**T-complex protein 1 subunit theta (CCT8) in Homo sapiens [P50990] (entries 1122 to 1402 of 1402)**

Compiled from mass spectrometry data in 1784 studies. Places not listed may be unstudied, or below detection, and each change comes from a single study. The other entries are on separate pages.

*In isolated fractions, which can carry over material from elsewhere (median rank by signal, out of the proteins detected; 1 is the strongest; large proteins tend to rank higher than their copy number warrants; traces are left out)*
- L363 cells, cell surface: #260 of 3000 (1 study)
- white matter, extracellular vesicles: #280 of 3500 (1 study)
- mesenchymal stromal cells, extracellular vesicles: #230 of 2200 (1 study)
- seminal plasma, extracellular vesicles: #230 of 2200 (1 study)
- HF-TERT fibroblasts, cell surface (Homo sapiens with human cytomegalovirus): #200 of 1700 (1 study)
- activated naive B cells, cytoplasm: #120 of 560 (1 study)
- trophectoderm stem cells, cell surface: #160 of 1000 (1 study)
- induced pluripotent stem cells, culture medium: #200 of 1600 (1 study)
- IMR-5 cells, plasma membrane: #340 of 4500 (1 study)
- HL-60 cells, SMA-resistant membranes: #190 of 1400 (1 study)
- fibroblasts, culture medium: #180 of 1300 (1 study)
- H1299 cells, extracellular vesicles: #130 of 640 (1 study)
- SupT1 cells, virions (Homo sapiens with Human immunodeficiency virus 1): #100 of 370 (1 study)
- breast cancer cell lines, culture medium: #200 of 1500 (1 study)
- HEK293 cells, nucleoplasm: #320 of 3700 (2 studies, 300 to 340)
- MDS-L cells, nucleus: #260 of 2400 (1 study)
- red blood cells, membrane vesicles: #110 of 410 (1 study)
- metastatic melanoma tissue, extracellular vesicles: #420 of 6000 (1 study)
- bronchial epithelial cells, mucus: #340 of 4000 (1 study)
- platelets, secretome: #240 of 1900 (1 study)
- appendix, lysosome-enriched fraction: #250 of 2100 (1 study)
- PC-3 cells, extracellular vesicles: #170 of 1000 (3 studies, 110 to 240)
- HaCaT cells, culture medium: #180 of 1100 (1 study)
- C91/PL cells, virions (Homo sapiens with Human T-lymphotropic virus 1): #250 of 2100 (1 study)
- BEAS-2B cells, nucleus: #330 of 3600 (1 study)
- SK-N-BE(2)-C cells, plasma membrane: #390 of 4900 (1 study)
- AMO-1 cells, cell surface: #290 of 2600 (3 studies, 94 to 670)
- cingulate gyrus, sarkosyl-insoluble fraction: #180 of 1100 (1 study)
- H1299 cells, nuclear inclusions: #320 of 3300 (1 study)
- placental mesenchymal stromal cells, extracellular vesicles: #170 of 880 (1 study)
- nasal epithelial cells, mucus: #360 of 4000 (1 study)
- NB-EBC1 cells, plasma membrane: #400 of 5000 (1 study)
- HEK293 cells, mitochondria: #310 of 2900 (7 studies, 160 to 610)
- keratinocytes, culture medium: #230 of 1600 (1 study)
- retina, lysis buffer extract: #390 of 4400 (1 study)
- substantia nigra pars compacta, neuromelanin granules: #200 of 1200 (1 study)
- CD8+ T cells, extracellular vesicles: #140 of 580 (1 study)
- hippocampus, RIPA buffer extract: #380 of 4200 (1 study)
- HEK293F cells, sucrose cushion pellet: #270 of 2000 (1 study)
- MDA-MB-231 cells, exosomes: #140 of 530 (1 study)
- JEG-3 cells, extracellular vesicles: #240 of 1600 (1 study)
- endothelial cells, extracellular vesicles: #200 of 1100 (1 study)
- breast adipose tissue, extracellular vesicles: #290 of 2300 (1 study)
- SW480 cells, culture medium: #370 of 3700 (2 studies, 130 to 610)
- BV-173 cells, cell surface: #310 of 2500 (1 study)
- P493-6 cells, membranes: #320 of 2700 (1 study)
- dental pulp stem cells, culture medium: #290 of 2300 (1 study)
- 3D bone model, culture medium: #290 of 2300 (1 study)
- AsPC-1 cells, culture medium: #230 of 1300 (1 study)
- RPE1 cells, chromatin: #420 of 4600 (1 study)
- HBEC34-KT cells, culture medium: #230 of 1400 (1 study)
- AC16 cells, extracellular vesicles: #290 of 2000 (1 study)
- brain, sarkosyl-insoluble fraction: #320 of 2500 (1 study)
- 1411H cells, culture medium: #200 of 990 (1 study)
- liver, microsomes: #400 of 3800 (1 study)
- hTERT-RPE1 cells, culture medium: #150 of 540 (1 study)
- SH-SY5Y cells, mitochondria: #350 of 3000 (1 study)
- HAP1 cells, nucleus: #210 of 1000 (1 study)
- platelets, extracellular vesicles: #190 of 810 (1 study)
- glioblastoma cells, mitochondria-associated membranes: #570 of 7500 (1 study)
- endothelial cells, soluble fraction: #150 of 530 (1 study)
- THP-1 macrophages, culture medium: #230 of 1200 (3 studies, 180 to 240)
- PNT2 cells, membranes: #370 of 3000 (1 study)
- lung, soluble fraction: #320 of 2300 (1 study)
- substantia nigra, neuromelanin granules: #290 of 1800 (1 study)
- H3255 cells, culture medium: #200 of 840 (1 study)
- A549 cells, late endosomes (Homo sapiens with Influenza A virus): #580 of 7200 (1 study)
- SHEP21N cells, membranes: #390 of 3200 (1 study)
- HCT116 cells, mitochondria: #360 of 2700 (1 study)
- SUP-B15 cells, cell surface: #340 of 2300 (1 study)
- NLF cells, plasma membrane: #460 of 4300 (1 study)
- LS1034 cells, culture medium: #530 of 5700 (1 study)
- tumoroids, culture medium: #190 of 760 (1 study)
- HEK293 cells, exported nanoparticle-condensate complexes: #350 of 2500 (1 study)
- circulating angiogenic cells, culture medium: #240 of 1100 (1 study)
- NCI-H358 tumoroids, extracellular matrix extract: #360 of 2500 (1 study)
- A549 cells, early endosomes (Homo sapiens with Influenza A virus): #610 of 7400 (1 study)
- aorta, whole extract: #320 of 2000 (1 study)
- U2OS cells, mitochondria: #330 of 2100 (1 study)
- HEK293F cells, nucleus: #520 of 5100 (1 study)
- blood plasma, depleted of abundant proteins: #410 of 3100 (2 studies, 320 to 500)
- SH-SY5Y cells, plasma membrane: #500 of 4600 (1 study)
- OMM2.5 cells, extracellular vesicles: #300 of 1600 (1 study)
- keratinocytes, integrin adhesion complexes: #280 of 1500 (1 study)
- induced pluripotent stem cells, mitochondria-enriched membranes: #430 of 3300 (1 study)
- skin, cellular extract: #290 of 1500 (1 study)
- N/TERT keratinocytes, culture medium: #200 of 740 (1 study)
- brain, total lysate: #250 of 1100 (1 study)
- stomach, ultrafiltrate below 10 kDa: #320 of 1700 (1 study)
- SH-SY5Y cells, cell surface: #370 of 2300 (1 study)
- K562 cells, SMA-resistant membranes: #210 of 710 (1 study)
- cerebral organoids, extracellular vesicles: #280 of 1300 (1 study)
- N/TERT keratinocytes, cell surface: #420 of 2800 (1 study)
- HL-60 cells, nucleus: #310 of 1600 (2 studies, 190 to 440)
- DOK cells, migrasomes: #380 of 2300 (1 study)
- natural killer cells, extracellular vesicles: #210 of 700 (1 study)
- plasma cells, cell surface: #470 of 3500 (1 study)
- KBM-7 cells, chromatin: #450 of 3200 (1 study)
- fibroblasts, mitochondria-enriched membranes: #440 of 3100 (1 study)
- HCC4011 cells, culture medium: #230 of 850 (1 study)
- MCF10A cells, extracellular vesicles: #320 of 1500 (2 studies, 230 to 400)
- spinal microtissues, culture medium: #230 of 830 (1 study)
- regulatory T cells, extracellular vesicles: #240 of 840 (1 study)
- blood plasma, extracellular vesicles: #250 of 930 (3 studies, 63 to 300)
- RPE-1 cells, cell-derived extracellular matrix: #280 of 1200 (1 study)
- RPMI 8226 cells, cell surface: #440 of 2900 (2 studies, 390 to 490)
- aorta, anion exchange late peak: #280 of 1200 (1 study)
- HEK293 cells, chromatin: #560 of 4500 (1 study)
- neuroblastoma xenograft, plasma membrane: #540 of 4300 (1 study)
- T24 cells, extracellular matrix: #250 of 880 (1 study)
- cancer-associated myofibroblasts, culture medium: #270 of 1000 (1 study)
- cerebral cortex, synaptosomes: #250 of 840 (1 study)
- retinal pigment epithelium, mitochondria-enriched fraction: #560 of 4100 (1 study)
- aorta, anion exchange early peak: #300 of 1200 (1 study)
- NCCIT cells, membranes: #510 of 3400 (1 study)
- brain microvessels, microvessels: #360 of 1600 (1 study)
- TOM-1 cells, cell surface: #420 of 2300 (1 study)
- amniotic epithelial cells, culture medium: #270 of 890 (1 study)
- SK-BR-3 cells, membranes: #440 of 2500 (1 study)
- prefrontal cortex, large extracellular vesicles: #290 of 1100 (1 study)
- RS4;11 cells, cell surface: #470 of 2600 (1 study)
- frontal cortex, aggregate-depleted supernatant: #360 of 1500 (1 study)
- angular gyrus, sarkosyl-insoluble fraction: #790 of 7500 (1 study)
- U2OS cells, microtubule-enriched residue: #500 of 2800 (1 study)
- Kelly cells, plasma membrane: #550 of 3400 (1 study)
- REH cells, cell surface: #450 of 2300 (1 study)
- hippocampus, lysis buffer extract: #630 of 4300 (1 study)
- amniotic fluid, extracellular vesicles: #620 of 4100 (2 studies, 420 to 830)
- HEK293T cells, mitochondria: #510 of 2800 (1 study)
- ARH-77 cells, cell surface: #490 of 2500 (1 study)
- THP-1 cells, culture medium: #440 of 2000 (1 study)
- stem cells from human exfoliated deciduous teeth, culture medium: #450 of 2100 (1 study)
- SEM cells, cell surface: #480 of 2400 (1 study)
- HAP1 cells, mitochondria: #520 of 2700 (1 study)
- lung adenocarcinoma cell lines, membranes: #470 of 2200 (1 study)
- KOPN-8 cells, cell surface: #470 of 2100 (1 study)
- glomerulus, cellular fraction: #480 of 2300 (1 study)
- BJ fibroblasts, protein aggregates: #390 of 1500 (1 study)
- MM.1S cells, cell surface: #560 of 2900 (1 study)
- EBV B lymphoblastoid cells, cell surface: #540 of 2700 (1 study)
- brain white matter, myelin: #740 of 4600 (1 study)
- iPSC-derived cardiomyocytes, culture medium: #430 of 1500 (1 study)
- BEL-1 cells, cell surface: #560 of 2300 (1 study)
- Jurkat cells, nucleus: #510 of 1900 (1 study)
- aorta, heparin cation exchange peak: #520 of 1900 (1 study)
- urine, extracellular vesicles: #500 of 1700 (1 study)
- colorectal cancer organoids, culture medium: #740 of 3700 (1 study)
- liver, low-speed pellet: #760 of 3600 (1 study)
- K562 cells, mitochondria insoluble fraction: #690 of 2700 (1 study)
- HEK293 cells, polysome fractions 9-10: #740 of 2900 (1 study)
- foreskin fibroblasts, nucleus: #940 of 4500 (1 study)
- HEK293 cells, Sarkosyl-soluble fraction: #830 of 3300 (1 study)
- SK-N-AS cells, plasma membrane: #960 of 4400 (1 study)
- myoblasts, membranes: #850 of 3000 (1 study)
- MRC-5 cells, membranes: #830 of 2800 (1 study)

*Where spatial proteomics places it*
- cytoplasm: MRC-5 cells, fibroblasts, HCT116 cells
- cytosol: NCI-H1975 cells, NCI-H2009 cells, NCI-H727 cells, HFFF2 cells, U2OS cells, THP-1 cells, iNeurons

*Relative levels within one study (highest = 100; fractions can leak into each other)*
- liver sinusoidal endothelial cells 100, hepatic stellate cells 65, Kupffer cells 63, hepatocytes 38
- BV-173 cells cell surface 100, SUP-B15 cells cell surface 96, REH cells cell surface 68, RS4;11 cells cell surface 64, down to BEL-1 cells cell surface 40
- HEL92.1.7 cells 100, MOLM-13 cells 93, SIG-M5 cells 87, U-937 cells 87, down to ML-2 cells 31
- MDA-MB-231 cells extracellular vesicles 100, MDA-MB-453 cells extracellular vesicles 60, ZR-75 cells extracellular vesicles 59, MCF7 cells extracellular vesicles 17
- PNT2 cells membranes 100, SK-BR-3 cells membranes 86, Caco-2 cells membranes 27
- fractions of trophectoderm stem cells: whole 100, extracellular vesicles 63, nanovesicles 6
- Jurkat cells 100, HEK293T cells 79, CAL-33 cells 63, SK-N-AS cells 46
- HCT116 cells 100, U2OS cells 91, HEK293T cells 84, RPE1 cells 57
- SW1990 cells 100, PANC-1 cells 64, HPAC cells 57, MIA PaCa-2 cells 50, down to Panc 10.05 cells 41
- PANC-1 cells 100, PANC-1 and stellate cell co-culture 77, pancreatic stellate cells 13
- PANC-1 cells 100, PANC-1 and stellate cell co-culture 89, pancreatic stellate cells 34
- reticulocytes 100, red blood cells 57, bone marrow reticulocytes 38
- fractions of neural stem cells: cytosol 100, whole 91, nucleus 42
- fractions of HEK293T cells: microsomes 100, whole 54, REEP5-positive ER membrane vesicles 28
- fractions of HEK293T cells: microsomes 100, SEC61b-positive ER membrane vesicles 59, whole 56
- fractions of aorta: anion exchange late peak 100, whole extract 90, heparin cation exchange peak 46

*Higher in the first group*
- PeS-9 (4 µM, 48 h) vs DMSO vehicle [human 22Rv1 prostate cancer cells]: 2-fold (n=3)
- EBV infection (2 days) vs uninfected [primary B cells isolated from human peripheral blood and cultured]: 1.4-fold (n=3)
- EBV infection (4 days) vs uninfected [primary B cells isolated from human peripheral blood and cultured]: 1.5-fold (n=3)
- EBV infection (7 days) vs uninfected [primary B cells isolated from human peripheral blood and cultured]: 1.4-fold (n=3)
- SARS-CoV-2 infection (24 h) vs mock [human Calu-3 cells]: 2-fold (n=3)
- subarachnoid hemorrhage vs control [cerebrospinal fluid from human patients]: 1.8-fold (n=4)
- MG132 vs DMSO in cysteine-free medium [human HEK293T cells]: 2.2-fold (n=4)
- HNF4A DNA-binding domain deletion vs wild type, at day 9 [hepatic progenitor cells (day 9 of differentiation) derived from human embryonic stem cells]: 2.7-fold (n=4)
- HNF4A SUMO consensus motif mutant (K365R, D367A) vs wild type, at day 9 [hepatic progenitor cells (day 9 of differentiation) derived from human embryonic stem cells]: 2.3-fold (n=4)
- HNF4A DNA-binding domain deletion vs wild type, at day 16 [immature hepatocytes (day 16 of differentiation) derived from human embryonic stem cells]: 2.6-fold (n=4)
- poliovirus (4 h) vs mock [polysomes isolated from human Huh7 cells]: 3.5-fold (n=3)
- aneurysm tissue without thrombus vs control aorta [infrarenal abdominal aorta tissue from human adults]: 1.7-fold (n=5)
- JC polyomavirus infection (day 28) vs mock infection [small extracellular vesicles from the supernatant of human iPSC-derived astrocytes]: 1.7-fold (n=4)
- chronic BRAF-inhibitor resistant vs parental, both DMSO-treated [human K029A melanoma cells]: 1.4-fold (n=3)
- ATP6V1E1 knockdown vs non-targeting control [lysosomes isolated by Lyso-IP from human K562 CRISPRi cells (total lysosomal extract)]: 1.4-fold (n=3)
- signet ring carcinoma cells vs non-cancerous epithelial cells [laser-microdissected cells from formalin-fixed prostate tissue of a patient with signet ring cell carcinoma]: 1.5-fold (n=3)
- 48 h after enzymatic dissociation vs undissociated monolayer [human induced pluripotent stem cell-derived retinal pigment epithelium monolayers]: 1.4-fold (n=3)
- psoriatic lesional skin vs healthy skin [skin biopsies of human volunteers and psoriasis patients]: 2.3-fold (n=5)
- lesional vs normally looking skin of psoriasis patients [skin biopsies of human volunteers and psoriasis patients]: 2.1-fold (n=5)
- 7 days after wounding vs 1 day after wounding [full-thickness skin biopsies from leg wounds of healthy older adults]: 1.3-fold (n=14)
- H2O2 (60 min) vs untreated [chromatin fraction of human U2OS cells]: 1.6-fold (n=4)

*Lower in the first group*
- term vs second trimester gestation [extracellular vesicles isolated from human amniotic fluid]: 1.6-fold (n=6)
- bone marrow (immature) reticulocytes vs circulating reticulocytes [human bone marrow reticulocytes vs human circulating reticulocytes isolated from peripheral blood]: 2.7-fold (n=4)
- development group (neonates and infants) vs children and adults [brain microvessels isolated from post-mortem human cortex]: 1.6-fold (n=10)
- wild-type anastellin (30 µM, 24 h) vs untreated [conditioned basal media from primary human coronary artery smooth muscle cells]: 3.3-fold (n=3)
- L37AY40A mutant anastellin (30 µM, 24 h) vs untreated [conditioned basal media from primary human coronary artery smooth muscle cells]: 3.8-fold (n=3)
- 60 days of differentiation vs undifferentiated stem cells [human neocortex-derived neuroepithelial stem cell cultures]: 1.5-fold (n=3)
- 90 days of differentiation vs undifferentiated stem cells [human neocortex-derived neuroepithelial stem cell cultures]: 1.8-fold (n=3)
- 120 days of differentiation vs undifferentiated stem cells [human neocortex-derived neuroepithelial stem cell cultures]: 1.8-fold (n=2)
- 3D bioreactor vs 2D plate culture, supermeres [conditioned medium of human DiFi colorectal cancer cells]: 2.1-fold (n=3)
- V8 protease (24 h) vs vehicle control [culture medium of human HaCaT keratinocytes]: 1.7-fold (n=5)
- cPDS vs untreated [human HEK293T cells]: 1.6-fold (n=5)
- day 12 of hepatogenic differentiation vs day 0 undifferentiated [human induced pluripotent stem cells undergoing hepatogenic differentiation]: 2.4-fold (n=4)
- day 12 of HC3X differentiation vs day 0 undifferentiated [human induced pluripotent stem cells undergoing hepatogenic differentiation]: 2.6-fold (n=4)
- day 20 of HC3X differentiation vs day 0 undifferentiated [human induced pluripotent stem cells undergoing hepatogenic differentiation]: 2.9-fold (n=4)
- induced hepatocytes vs iPSCs, both control [induced hepatocytes differentiated from human iPSCs in culture vs human induced pluripotent stem cells]: 1.9-fold (n=5)
- Ngn2-induced neurons (18 days) vs hiPSCs [human hiPSC-derived Ngn2-induced neurons vs human hiPSCs]: 1.7-fold (n=2)
- day 2 vs day 0 of neuronal differentiation [H9 human embryonic stem cells differentiating into induced neurons by NGN2 induction]: 1.3-fold (n=2)
- day 4 vs day 0 of neuronal differentiation [H9 human embryonic stem cells differentiating into induced neurons by NGN2 induction]: 1.5-fold (n=2)
- day 6 vs day 0 of neuronal differentiation [H9 human embryonic stem cells differentiating into induced neurons by NGN2 induction]: 1.6-fold (n=2)
- day 8 vs day 0 of neuronal differentiation [H9 human embryonic stem cells differentiating into induced neurons by NGN2 induction]: 1.4-fold (n=2); this study has 2 more such comparisons
- day 17 of differentiation vs day 0 [human induced pluripotent stem cells differentiated into keratinocytes in culture]: 1.5-fold (n=5)
- day 5 vs day 3 of doxycycline-induced NGN3 differentiation [human NGN3-inducible iPSC-derived neurons (NGN3m line) differentiated in culture]: 1.5-fold (n=3)
- day 7 of differentiation vs day 0 iPSCs [human Ff-I01 iPSCs differentiated into hepatocyte-like cells in 2D culture]: 1.8-fold (n=3)
- day 9 of differentiation vs day 0 iPSCs [human Ff-I01 iPSCs differentiated into hepatocyte-like cells in 2D culture]: 1.7-fold (n=3)
- day 11 of differentiation vs day 0 iPSCs [human Ff-I01 iPSCs differentiated into hepatocyte-like cells in 2D culture]: 2.3-fold (n=3)
- day 13 of differentiation vs day 0 iPSCs [human Ff-I01 iPSCs differentiated into hepatocyte-like cells in 2D culture]: 3.2-fold (n=3); this study has 2 more such comparisons
- PMA vs untreated, in SNORD127-inactivated cells [human K562 cells with SNORD127 gene inactivated]: 1.7-fold (n=3)
- PMA vs untreated, in SNORD91A-inactivated cells [human K562 cells with SNORD91A gene inactivated]: 1.5-fold (n=4)
- 100 nM CG-428 (2 h) vs DMSO [human KM-12 colorectal cancer cells]: 1.6-fold (n=3)
- palbociclib (7 days) vs DMSO, in serum-containing medium [human MDA-MB-231 breast cancer cells]: 1.4-fold (n=2)
- wild-type COX4I1 cDNA vs empty vector [mitochondria isolated from COX4I1-knockout human MOLM-13 leukemia cells]: 1.3-fold (n=3)
- neural progenitor cells vs pluripotent stem cells [neural progenitor cells differentiated from human induced pluripotent stem cells vs human induced pluripotent stem cells]: 1.7-fold (n=6)
- vvDD-IL2 vaccinia virus infection vs mock [human PANC-1 pancreatic carcinoma cells]: 1.4-fold (n=4)
- erythrocytes vs circulating reticulocytes [human erythrocytes isolated from peripheral blood vs human circulating reticulocytes isolated from peripheral blood]: 1.7-fold (n=4)
- blood frozen at -80 °C for 21 days vs fresh, ghosts [hemoglobin-depleted erythrocyte ghosts from human donor blood]: 20-fold (n=3)
- day 3 vs day 0 of neuronal induction, 2D culture [human ReNcell neural stem cells differentiated into neurons]: 1.6-fold (n=2)
- day 8 vs day 0 of neuronal induction, 2D culture [human ReNcell neural stem cells differentiated into neurons]: 1.7-fold (n=2)
- day 18 vs day 0 of neuronal induction, 2D culture [human ReNcell neural stem cells differentiated into neurons]: 1.8-fold (n=2)
- day 8 vs day 0 of neuronal induction, 3D culture [human ReNcell neural stem cells differentiated into neurons]: 1.4-fold (n=2)
- day 18 vs day 0 of neuronal induction, 3D culture [human ReNcell neural stem cells differentiated into neurons]: 1.6-fold (n=2)
- differentiated vs undifferentiated, wild type [human SH-SY5Y neuroblastoma cells]: 1.6-fold (n=3)
- retinoic acid in 10% FBS for 6 days vs undifferentiated [human SH-SY5Y neuroblastoma cells]: 1.6-fold (n=3)
- abrocitinib 4 weeks vs before treatment, lesional skin [skin tape strips from adults with moderate-to-severe atopic dermatitis, abrocitinib arm]: 1.7-fold (n=11)
- oxaliplatin vs untreated, both with scramble siRNA [human SW620 colorectal cancer cells]: 2.3-fold (n=3)
- oxaliplatin vs untreated, both with OGT knockdown [human SW620 colorectal cancer cells]: 1.9-fold (n=3)
- Sertoli cell only syndrome vs obstructive azoospermia with normal spermatogenesis [formalin-fixed paraffin-embedded testis biopsies from men with azoospermia]: 1.5-fold (n=9)
- PMA-differentiated M0 macrophages vs undifferentiated THP-1 monocytes [PMA-differentiated human THP-1 macrophages vs human THP-1 cells]: 1.6-fold (n=3)

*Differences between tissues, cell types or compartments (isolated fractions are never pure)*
- anion exchange early peak vs protein extract [guanidine-HCl extracts of thoracic aortic aneurysm tissue from patients]: 2-fold higher (n=3)
- heparin cation exchange peak vs protein extract [guanidine-HCl extracts of thoracic aortic aneurysm tissue from patients]: 2-fold lower (n=4)
- immune-enriched vs tumor-enriched cellular neighborhood [archival FFPE triple-negative breast cancer tissue, laser-microdissected cellular neighborhoods]: 1.5-fold lower (n=4)
- P1 subpopulation vs unfractionated bulk sEVs [Homo sapiens cardiac progenitor cells extracellular vesicles]: 1.7-fold lower (n=4)
- nucleus vs cytosol, resting cells [Homo sapiens CD4+ T cells]: 3.9-fold lower (n=3)
- membrane/organelle fraction vs cytosol, resting cells [Homo sapiens CD4+ T cells]: 2.5-fold lower (n=3)
- nucleus vs cytoplasm in mock-infected cells [Homo sapiens cultured cells]: 4-fold lower (n=4)
- exomeres vs extracellular vesicle pellet, 3D culture [conditioned medium of human DiFi colorectal cancer cells]: 2.5-fold lower (n=3)
- supermeres vs extracellular vesicle pellet, 3D culture [conditioned medium of human DiFi colorectal cancer cells]: 3.1-fold lower (n=3)
- embryonic stem cells vs foreskin fibroblasts [Homo sapiens]: 1.6-fold higher (n=3)
- fibroblasts vs iPSCs [Homo sapiens]: 1.3-fold lower (n=3)
- nuclear vs cytoplasmic fraction, mock-infected [Homo sapiens foreskin fibroblasts]: 3.4-fold lower (n=3)
- nuclear fraction vs cytoplasmic fraction [Homo sapiens HEK293F cells]: 6.1-fold lower (n=4)
- microsomes vs cell lysate [human HEK293T cells expressing cleavable epitope-tagged REEP5]: 1.8-fold higher (n=3)
- microsomes vs cell lysate [human HEK293T cells expressing cleavable epitope-tagged SEC61b]: 1.8-fold higher (n=3)
- hepatic stellate cells vs hepatocytes [Homo sapiens]: 1.8-fold higher (n=3)
- liver sinusoidal endothelial cells vs hepatocytes [Homo sapiens]: 2.7-fold higher (n=3)
- MCF-7 vs HEK293 cells [Homo sapiens]: 2.3-fold lower (n=3)
- MDA-MB-231 exosomes vs MCF7 exosomes [Homo sapiens extracellular vesicles]: 5.5-fold higher (n=4)
- MDA-MB-453 exosomes vs MCF7 exosomes [Homo sapiens extracellular vesicles]: 3.7-fold higher (n=4)
- nucleus vs whole cell input [human neural stem cells]: 2-fold lower (n=4)
- nucleus vs cytosol [human neural stem cells]: 2.4-fold lower (n=4)
- hSYN1::dTomato+ neurons vs SOX2::EGFP+ progenitors at day 60 [Homo sapiens]: 1.3-fold higher (n=3)
- hSYN1::dTomato+ neurons vs SOX2::EGFP+ progenitors at day 90 [Homo sapiens]: 1.4-fold higher (n=3)
- PC3 vs 22RV1 cells, both vehicle controls in full medium [Homo sapiens]: 2.4-fold higher (n=2)
- small extracellular vesicles vs cell lysate [human SW480 colorectal cancer cells]: 2.2-fold lower (n=3)
- large extracellular vesicles vs cell lysate [human SW480 colorectal cancer cells]: 2-fold lower (n=3)
- small extracellular vesicles vs cell lysate [human SW620 colorectal cancer cells]: 3.5-fold lower (n=3)
- large extracellular vesicles vs cell lysate [human SW620 colorectal cancer cells]: 2.3-fold lower (n=3)
- extruded nanovesicles vs whole cell lysate [Homo sapiens trophectoderm stem cells]: 19-fold lower (n=5)
- ZR-75 exosomes vs MCF7 exosomes [Homo sapiens extracellular vesicles]: 3.4-fold higher (n=4)

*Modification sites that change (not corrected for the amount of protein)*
- K235 acetylation (P50990): HDAC3 knockout with catalytically inactive HDAC3 vs wild type [human HAP1 cells]: 1.3-fold lower (n=3)
- K235 ubiquitylation (GlyGly on lysine) (P50990): atrial fibrillation vs sinus rhythm [left atrial appendage tissue of patients undergoing cardiac valve surgery]: 2.3-fold lower (n=3)
- K37 acetylation (P50990): HDAC3 knockout with catalytically inactive HDAC3 vs wild type [human HAP1 cells]: 1.3-fold lower (n=3)
- K539 acetylation (P50990): HDAC3 knockout with catalytically inactive HDAC3 vs wild type [human HAP1 cells]: 1.6-fold higher (n=3)
- K540 ubiquitination (GlyGly-Lys) (P50990): SARS-CoV-2 infection (24 h) vs mock [human A549-ACE2 cells]: 6.7-fold higher (n=4)
- S537 phosphorylation (P50990): SCF (30 min) vs untreated [human skin-derived mast cells cultured from skin]: 3-fold lower (n=3)
- S537 phosphorylation (P50990): SCF (30 min) vs untreated [human skin-derived mast cells cultured from foreskin tissue]: 3-fold lower (n=3)
- T71 phosphorylation (P50990): 10% serum (10 min) vs untreated [human HaCaT cells]: 18-fold higher (n=4)
- Y436 phosphotyrosine (P50990): ETC-159 (56 h) vs vehicle [orthotopic xenograft tumours of human HPAF-II pancreatic cancer cells in NSG mice]: quantified only in vehicle (n=5)